Title: PP_3536 (Uncharacterized protein) in Pseudomonas putida

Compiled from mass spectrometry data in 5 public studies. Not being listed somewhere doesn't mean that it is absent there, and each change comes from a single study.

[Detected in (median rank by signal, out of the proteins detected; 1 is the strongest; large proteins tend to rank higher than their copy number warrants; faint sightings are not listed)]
- cultured cells [no. 1300 of 2600 (5 studies, 140 to 2400)]

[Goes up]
- engineered Pseudomonas putida KT2440 strain 2162 cells | fleQ deletion vs parent strain | 2.2× (n=4)

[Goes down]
- engineered Pseudomonas putida KT2440 strain 2162 cells | gacA deletion vs parent strain | 4× (n=4)